# Proximity interactome of HTLV-1 Tax1 genotype c (Melanesian variant) in human Jurkat T-cells (BioID2) (rows 1–287 of 863)

HTLV-1 genotype c is found in Australia and Melanesia. Its Tax1 oncoprotein differs in sequence from the better-studied genotype a. Here a Melanesian Tax1c variant fused to the biotin ligase BioID2 was expressed in Jurkat T-cells for 20 hours in the presence of biotin. Proteins biotinylated near the bait were pulled down with streptavidin and compared against a ligase-only control.

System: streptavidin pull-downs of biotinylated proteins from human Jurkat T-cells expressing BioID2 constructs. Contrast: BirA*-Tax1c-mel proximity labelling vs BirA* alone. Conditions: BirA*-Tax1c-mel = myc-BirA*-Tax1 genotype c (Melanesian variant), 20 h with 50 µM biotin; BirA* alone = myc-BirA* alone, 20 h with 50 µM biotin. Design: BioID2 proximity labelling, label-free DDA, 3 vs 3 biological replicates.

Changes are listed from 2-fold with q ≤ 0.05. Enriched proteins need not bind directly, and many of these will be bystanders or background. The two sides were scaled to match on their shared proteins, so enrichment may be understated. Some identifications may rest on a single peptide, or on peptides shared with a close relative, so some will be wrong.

Of 2812 proteins tested, 863 were enriched.

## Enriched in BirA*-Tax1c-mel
- Galectin-8 (LGALS8); 610×
- Peptidyl-prolyl cis-trans isomerase-like 1 (PPIL1); 240×
- Deoxynucleotidyltransferase terminal-interacting protein 1 (DNTTIP1); 110×
- Heterogeneous nuclear ribonucleoprotein L-like (HNRNPLL); 79×
- Transcription factor Jun (JUN); 61×
- PDZ and LIM domain protein 2 (PDLIM2); 56×
- RNA-binding protein 14 (RBM14); 55×
- Nicotinamide/nicotinic acid mononucleotide adenylyltransferase 1 (NMNAT1); 50×
- Proteasome maturation protein (POMP); 49×
- Importin subunit alpha-4 (KPNA3); 47×
- Protein disulfide-isomerase A6 (PDIA6); 47×
- Aryl hydrocarbon receptor nuclear translocator (ARNT); 44×
- Aurora kinase A (AURKA); 43×
- Cyclin-dependent kinases regulatory subunit 1 (CKS1B); 41×
- HIRA-interacting protein 3 (HIRIP3); 41×
- Zinc finger MIZ domain-containing protein 2 (ZMIZ2); 41×
- Spermatogenesis-associated protein 2 (SPATA2); 40×
- Heterogeneous nuclear ribonucleoproteins A2/B1 (HNRNPA2B1); 40×
- Centrosomal AT-AC splicing factor (CENATAC); 37×
- Destrin (DSTN); 36×
- RNA-binding protein FUS (FUS); 36×
- WD repeat-containing protein 25 (WDR25); 35×
- PCNA-associated factor (PCLAF); 35×
- Decreased expression in renal and prostate cancer protein (DERPC); 35×
- WD repeat domain phosphoinositide-interacting protein 3 (WDR45B); 35×
- Heterogeneous nuclear ribonucleoprotein H (HNRNPH1); 31×
- Ribosome maturation protein SBDS (SBDS); 30×
- E3 ubiquitin-protein ligase ZNRF3 (ZNRF3); 30×
- Protein FAM168A (FAM168A); 29×
- Pre-mRNA-splicing factor SYF2 (SYF2); 29×
- Peroxiredoxin-5, mitochondrial (PRDX5); 29×
- Zinc finger MIZ domain-containing protein 1 (ZMIZ1); 28×
- Kelch repeat and BTB domain-containing protein 3 (KBTBD3); 28×
- Dynein light chain 1, cytoplasmic (DYNLL1); 28×
- Transmembrane protein 131 (TMEM131); 27×
- TRAF-type zinc finger domain-containing protein 1 (TRAFD1); 25×
- Tumor necrosis factor alpha-induced protein 3 (TNFAIP3); 24×
- Heterogeneous nuclear ribonucleoprotein H2 (HNRNPH2); 24×
- Progesterone-induced-blocking factor 1 (PIBF1); 24×
- Peptidyl-prolyl cis-trans isomerase NIMA-interacting 1 (PIN1); 23×
- Heterogeneous nuclear ribonucleoprotein A0 (HNRNPA0); 23×
- DAZ-associated protein 1 (DAZAP1); 23×
- RNA-binding protein 45 (RBM45); 23×
- Peptidyl-prolyl cis-trans isomerase-like 3 (PPIL3); 22×
- Aurora kinase A- and ninein-interacting protein (AUNIP); 21×
- Translationally-controlled tumor protein (TPT1); 21×
- mRNA-capping enzyme (RNGTT); 21×
- E3 ubiquitin-protein ligase UHRF1 (UHRF1); 21×
- Serine/threonine-protein phosphatase 2A 55 kDa regulatory subunit B alpha isoform (PPP2R2A); 21×
- Small ribosomal subunit protein uS7 (RPS5); 21×
- RNA-binding protein 4 (RBM4); 21×
- Profilin-1 (PFN1); 21×
- Polypyrimidine tract-binding protein 1 (PTBP1); 20×
- Transcription factor JunB (JUNB); 20×
- WD repeat-containing protein 74 (WDR74); 20×
- DNA replication licensing factor MCM7 (MCM7); 19×
- Cleavage stimulation factor subunit 1 (CSTF1); 19×
- ELAV-like protein 1 (ELAVL1); 19×
- Ribonucleoprotein PTB-binding 1 (RAVER1); 19×
- Heterogeneous nuclear ribonucleoprotein H3 (HNRNPH3); 19×
- Casein kinase I isoform epsilon (CSNK1E); 19×
- Adaptin ear-binding coat-associated protein 1 (NECAP1); 18×
- Syntenin-1 (SDCBP); 18×
- Atrophin-1 (ATN1); 18×
- Calcium-regulated heat-stable protein 1 (CARHSP1); 18×
- Vasculin-like protein 1 (GPBP1L1); 17×
- Pyridoxal phosphate homeostasis protein (PLPBP); 17×
- ATP-dependent RNA helicase DHX15 (DHX15); 17×
- Insulin (INS); 17×
- Heterogeneous nuclear ribonucleoprotein D-like (HNRNPDL); 17×
- Dual specificity protein kinase CLK1 (CLK1); 17×
- Glia maturation factor gamma (GMFG); 17×
- DnaJ homolog subfamily B member 6 (DNAJB6); 17×
- Dihydrofolate reductase (DHFR); 16×
- Outer kinetochore KNL1 complex subunit ZWINT (ZWINT); 16×
- Nucleoporin NUP35 (NUP35); 16×
- Max-like protein X (MLX); 16×
- Myosin light polypeptide 6 (MYL6); 15×
- Small ribosomal subunit protein eS21 (RPS21); 15×
- Probable U3 small nucleolar RNA-associated protein 11 (UTP11); 15×
- Small ribosomal subunit protein eS4, X isoform (RPS4X); 15×
- MAPK-interacting and spindle-stabilizing protein-like (MAPK1IP1L); 14×
- Transcription factor E2-alpha (TCF3); 14×
- Vinexin (SORBS3); 14×
- Trans-acting T-cell-specific transcription factor GATA-3 (GATA3); 14×
- Transcription factor MafK (MAFK); 14×
- Nucleolysin TIAR (TIAL1); 14×
- DnaJ homolog subfamily A member 1 (DNAJA1); 14×
- Target of Myb1 membrane trafficking protein (TOM1); 14×
- Probable ATP-dependent RNA helicase DDX5 (DDX5); 14×
- Mitogen-activated protein kinase kinase kinase 2 (MAP3K2); 14×
- LIM domain-binding protein 1 (LDB1); 14×
- RNA-binding protein 7 (RBM7); 13×
- CREB-regulated transcription coactivator 2 (CRTC2); 13×
- Ski-like protein (SKIL); 13×
- Helicase ARIP4 (RAD54L2); 13×
- RNA-binding protein 4B (RBM4B); 13×
- Phosducin-like protein 3 (PDCL3); 13×
- Matrin-3 (MATR3); 13×
- Zinc finger CCCH-type antiviral protein 1-like (ZC3HAV1L); 13×
- DNA replication complex GINS protein PSF3 (GINS3); 13×
- ETS translocation variant 3 (ETV3); 12×
- Histone-lysine N-methyltransferase SETD5 (SETD5); 12×
- CUGBP Elav-like family member 2 (CELF2); 12×
- Protein BTG1 (BTG1); 12×
- Eukaryotic initiation factor 4A-III (EIF4A3); 12×
- Proline-rich nuclear receptor coactivator 1 (PNRC1); 12×
- Osteoclast-stimulating factor 1 (OSTF1); 12×
- Splicing factor U2AF 35 kDa subunit (U2AF1); 12×
- Centrosomal protein of 128 kDa (CEP128); 12×
- Single-stranded DNA-binding protein 2 (SSBP2); 12×
- Serine/arginine-rich splicing factor 9 (SRSF9); 12×
- Adenine phosphoribosyltransferase (APRT); 12×
- NGFI-A-binding protein 1 (NAB1); 11×
- SR-related and CTD-associated factor 8 (SCAF8); 11×
- Heterogeneous nuclear ribonucleoprotein A3 (HNRNPA3); 11×
- Ribosomal oxygenase 2 (RIOX2); 11×
- Membrane-associated guanylate kinase, WW and PDZ domain-containing protein 3 (MAGI3); 11×
- RNA-binding protein EWS (EWSR1); 11×
- Intraflagellar transport protein 43 homolog (IFT43); 11×
- B-cell CLL/lymphoma 9-like protein (BCL9L); 11×
- Polymerase delta-interacting protein 3 (POLDIP3); 11×
- Parkinson disease protein 7 (PARK7); 11×
- Protein c-Fos (FOS); 11×
- Pre-mRNA-splicing factor SLU7 (SLU7); 11×
- Eukaryotic translation initiation factor 4E type 2 (EIF4E2); 11×
- Thymocyte selection-associated high mobility group box protein TOX (TOX); 11×
- Small ribosomal subunit protein uS15 (RPS13); 11×
- RNA transcription, translation and transport factor protein (RTRAF); 11×
- Pre-mRNA-splicing factor RBM22 (RBM22); 10×
- Adenylate kinase 2, mitochondrial (AK2); 10×
- Cyclin-A2 (CCNA2); 10×
- NADH dehydrogenase [ubiquinone] 1 alpha subcomplex subunit 8 (NDUFA8); 10×
- Serine/threonine-protein kinase Chk1 (CHEK1); 10×
- TATA-binding protein-associated factor 2N (TAF15); 10×
- Probable ATP-dependent RNA helicase DDX17 (DDX17); 10×
- Polypyrimidine tract-binding protein 3 (PTBP3); 10×
- E3 SUMO-protein ligase CBX4 (CBX4); 10×
- Heterogeneous nuclear ribonucleoprotein U-like protein 1 (HNRNPUL1); 9.9×
- F-box only protein 5 (FBXO5); 9.9×
- Transcription cofactor vestigial-like protein 4 (VGLL4); 9.7×
- mRNA export factor RAE1 (RAE1); 9.6×
- U3 small nucleolar RNA-associated protein 4 homolog (UTP4); 9.6×

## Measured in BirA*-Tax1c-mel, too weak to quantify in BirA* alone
- Sodium channel modifier 1 (SCNM1); 3/3 replicates
- Cytochrome c (CYCS); 3/3 replicates
- p53 and DNA damage-regulated protein 1 (PDRG1); 3/3 replicates
- Proteasome subunit alpha type-6 (PSMA6); 3/3 replicates
- A-kinase anchor protein 8 (AKAP8); 3/3 replicates
- Caspase recruitment domain-containing protein 6 (CARD6); 3/3 replicates
- Cyclin-dependent kinases regulatory subunit 2 (CKS2); 3/3 replicates
- RNA/RNP complex-1-interacting phosphatase (DUSP11); 3/3 replicates
- Ribosomal biogenesis factor (RBIS); 3/3 replicates
- Nuclear transcription factor Y subunit alpha (NFYA); 3/3 replicates
- Small nuclear ribonucleoprotein G (SNRPG); 3/3 replicates
- Inositol hexakisphosphate kinase 2 (IP6K2); 3/3 replicates
- Zinc finger protein 746 (ZNF746); 3/3 replicates
- Cyclic AMP-dependent transcription factor ATF-3 (ATF3); 3/3 replicates
- UBX domain-containing protein 1 (UBXN1); 3/3 replicates
- DnaJ homolog subfamily B member 4 (DNAJB4); 3/3 replicates
- Proline/serine-rich coiled-coil protein 1 (PSRC1); 3/3 replicates
- Protein MIX23 (MIX23); 3/3 replicates
- Ubiquitin-conjugating enzyme E2 D3 (UBE2D3); 3/3 replicates
- Proline and serine-rich protein 1 (PROSER1); 3/3 replicates
- Signal-induced proliferation-associated 1-like protein 2 (SIPA1L2); 3/3 replicates
- Methionine adenosyltransferase 2 subunit beta (MAT2B); 3/3 replicates
- DNA-directed RNA polymerase II subunit RPB9 (POLR2I); 3/3 replicates
- Protein Tob2 (TOB2); 3/3 replicates
- WW domain-binding protein 2 (WBP2); 3/3 replicates
- Protein transport protein Sec24D (SEC24D); 3/3 replicates
- Disheveled-associated activator of morphogenesis 2 (DAAM2); 3/3 replicates
- Probable tRNA(His) guanylyltransferase (THG1L); 3/3 replicates
- Small ribosomal subunit protein uS2 (RPSA); 3/3 replicates
- Zinc finger and BTB domain-containing protein 1 (ZBTB1); 3/3 replicates
- BAG family molecular chaperone regulator 4 (BAG4); 3/3 replicates
- Chromosome transmission fidelity protein 8 homolog (CHTF8); 3/3 replicates
- Protein FosB (FOSB); 3/3 replicates
- DNA (cytosine-5)-methyltransferase 3A (DNMT3A); 3/3 replicates
- Myelin expression factor 2 (MYEF2); 3/3 replicates
- Protein lin-7 homolog A (LIN7A); 3/3 replicates
- RNA-binding protein 3 (RBM3); 3/3 replicates
- Small ribosomal subunit protein uS13 (RPS18); 3/3 replicates
- Ubiquitin-conjugating enzyme E2 W (UBE2W); 3/3 replicates
- DNA-binding protein inhibitor ID-3 (ID3); 3/3 replicates
- Zinc finger BED domain-containing protein 3 (ZBED3); 3/3 replicates
- Serine/threonine-protein kinase VRK3 (VRK3); 3/3 replicates
- Histone PARylation factor 1 (HPF1); 3/3 replicates
- Peptidyl-prolyl cis-trans isomerase NIMA-interacting 4 (PIN4); 3/3 replicates
- Protein Tob1 (TOB1); 3/3 replicates
- Zinc finger X-linked protein ZXDA (ZXDA); 3/3 replicates
- KH domain-containing, RNA-binding, signal transduction-associated protein 3 (KHDRBS3); 3/3 replicates
- MRN complex-interacting protein (MRNIP); 3/3 replicates
- Thioredoxin-like protein 4A (TXNL4A); 3/3 replicates
- Mitotic-spindle organizing protein 2B (MZT2B); 3/3 replicates
- Voltage-gated hydrogen channel 1 (HVCN1); 3/3 replicates
- Zinc finger protein 330 (ZNF330); 3/3 replicates
- Tyrosyl-DNA phosphodiesterase 2 (TDP2); 3/3 replicates
- Protein CASC3 (CASC3); 3/3 replicates
- Cytosol aminopeptidase (LAP3); 3/3 replicates
- Cyclin-H (CCNH); 3/3 replicates
- Polyadenylate-binding protein-interacting protein 2 (PAIP2); 3/3 replicates
- KAT8 regulatory NSL complex subunit 2 (KANSL2); 3/3 replicates
- Protein FAM98B (FAM98B); 3/3 replicates
- 26S proteasome non-ATPase regulatory subunit 10 (PSMD10); 3/3 replicates
- AN1-type zinc finger protein 2A (ZFAND2A); 3/3 replicates
- Platelet-activating factor acetylhydrolase IB subunit alpha1 (PAFAH1B3); 3/3 replicates
- Probable RNA-binding protein 23 (RBM23); 3/3 replicates
- Transcription factor E3 (TFE3); 3/3 replicates
- Replication protein A 14 kDa subunit (RPA3); 3/3 replicates
- Protein FAM222B (FAM222B); 3/3 replicates
- Macrophage migration inhibitory factor (MIF); 3/3 replicates
- ER membrane protein complex subunit 8 (EMC8); 3/3 replicates
- Krueppel-like factor 5 (KLF5); 3/3 replicates
- Early growth response protein 1 (EGR1); 3/3 replicates
- Mitotic checkpoint protein BUB3 (BUB3); 3/3 replicates
- Histone acetyltransferase KAT5 (KAT5); 3/3 replicates
- Vascular endothelial zinc finger 1 (VEZF1); 3/3 replicates
- Cytochrome c oxidase assembly factor 7 (COA7); 3/3 replicates
- Uncharacterized protein C1orf122 (C1orf122); 3/3 replicates
- AP-4 complex subunit mu-1 (AP4M1); 3/3 replicates
- Myotrophin (MTPN); 3/3 replicates
- SH2 domain-containing protein 2A (SH2D2A); 3/3 replicates
- Ubiquitin-conjugating enzyme E2 S (UBE2S); 3/3 replicates
- Zinc finger protein 511 (ZNF511); 3/3 replicates
- Large ribosomal subunit protein mL43 (MRPL43); 3/3 replicates
- EP300-interacting inhibitor of differentiation 2 (EID2); 3/3 replicates
- Cytochrome c oxidase assembly protein COX19 (COX19); 3/3 replicates
- UPF0235 protein C15orf40 (C15orf40); 3/3 replicates
- Zinc finger protein 839 (ZNF839); 3/3 replicates
- Putative protein-lysine deacylase ABHD14B (ABHD14B); 3/3 replicates
- Neuroguidin (NGDN); 3/3 replicates
- E3 ubiquitin-protein ligase UHRF2 (UHRF2); 3/3 replicates
- Pirin (PIR); 3/3 replicates
- Proteasome subunit alpha type-1 (PSMA1); 3/3 replicates
- Phosphatidylinositol transfer protein beta isoform (PITPNB); 3/3 replicates
- Mitotic-spindle organizing protein 2A (MZT2A); 3/3 replicates
- mRNA decay activator protein ZFP36L1 (ZFP36L1); 3/3 replicates
- Transcription factor IIIB 50 kDa subunit (BRF2); 3/3 replicates
- Zinc finger MYM-type protein 6 (ZMYM6); 3/3 replicates
- UV excision repair protein RAD23 homolog A (RAD23A); 3/3 replicates
- Lysine-specific demethylase 5B (KDM5B); 3/3 replicates
- G patch domain and ankyrin repeat-containing protein 1 (GPANK1); 3/3 replicates
- Leucine-rich repeat and WD repeat-containing protein 1 (LRWD1); 3/3 replicates
- Coronin-1B (CORO1B); 3/3 replicates
- AT-rich interactive domain-containing protein 5A (ARID5A); 3/3 replicates
- Histone acetyltransferase KAT7 (KAT7); 3/3 replicates
- Protein lin-52 homolog (LIN52); 3/3 replicates
- Kinetochore protein Nuf2 (NUF2); 3/3 replicates
- Programmed cell death protein 2-like (PDCD2L); 3/3 replicates
- Mediator of RNA polymerase II transcription subunit 10 (MED10); 3/3 replicates
- Lysine-specific demethylase 6B (KDM6B); 3/3 replicates
- Proteasome subunit alpha type-2 (PSMA2); 3/3 replicates
- mRNA decay activator protein ZFP36 (ZFP36); 3/3 replicates
- NADH dehydrogenase [ubiquinone] 1 alpha subcomplex subunit 13 (NDUFA13); 3/3 replicates
- DNA polymerase beta (POLB); 3/3 replicates
- Ran guanine nucleotide release factor (RANGRF); 3/3 replicates
- Zinc finger CCCH domain-containing protein 6 (ZC3H6); 3/3 replicates
- D-dopachrome decarboxylase (DDT); 3/3 replicates
- Growth arrest and DNA damage-inducible protein GADD45 beta (GADD45B); 3/3 replicates
- OTU domain-containing protein 1 (OTUD1); 3/3 replicates
- Myc proto-oncogene protein (MYC); 3/3 replicates
- T-cell acute lymphocytic leukemia protein 1 (TAL1); 3/3 replicates
- Putative serine/threonine-protein kinase PRKY (PRKY); 3/3 replicates
- Proteasome subunit beta type-4 (PSMB4); 3/3 replicates
- DNA-directed RNA polymerases I, II, and III subunit RPABC1 (POLR2E); 3/3 replicates
- SWI/SNF-related matrix-associated actin-dependent regulator of chromatin subfamily E member 1-related (HMG20B); 3/3 replicates
- Interleukin enhancer-binding factor 2 (ILF2); 3/3 replicates
- YY1-associated protein 1 (YY1AP1); 3/3 replicates
- Histone RNA hairpin-binding protein (SLBP); 3/3 replicates
- Speedy protein A (SPDYA); 3/3 replicates
- Adapter SH3BGRL (SH3BGRL); 3/3 replicates
- Holocytochrome c-type synthase (HCCS); 3/3 replicates
- Numb-like protein (NUMBL); 3/3 replicates
- Recombining binding protein suppressor of hairless (RBPJ); 3/3 replicates
- NACHT and WD repeat domain-containing protein 2 (NWD2); 3/3 replicates
- RNA polymerase II subunit A C-terminal domain phosphatase SSU72 (SSU72); 3/3 replicates
- MOB kinase activator 3A (MOB3A); 3/3 replicates
- SUMO-specific isopeptidase USPL1 (USPL1); 3/3 replicates
- DNA-directed RNA polymerase II subunit RPB11-a (POLR2J); 3/3 replicates
- Growth factor receptor-bound protein 2 (GRB2); 3/3 replicates
- Trafficking protein particle complex subunit 2-like protein (TRAPPC2L); 3/3 replicates
- Pyruvate dehydrogenase E1 component subunit beta, mitochondrial (PDHB); 3/3 replicates
- Adenosine deaminase (ADA); 3/3 replicates
- Hypoxia-inducible factor 1-alpha (HIF1A); 3/3 replicates
- NF-kappa-B inhibitor alpha (NFKBIA); 3/3 replicates
- Transcription factor E2F3 (E2F3); 3/3 replicates
- E3 ubiquitin-protein ligase MARCHF7 (MARCHF7); 3/3 replicates
- Nuclear receptor-interacting protein 1 (NRIP1); 3/3 replicates

Besides the NF-κB regulator PDLIM2 and galectin-8, this bait labels many nuclear RNA-binding proteins, including FUS, RBM14, HNRNPA2B1, HNRNPH1 and HNRNPLL, which points to a strong nuclear presence. JUN is highly enriched, but as an AP-1 factor induced by Tax signalling its signal may partly reflect raised expression.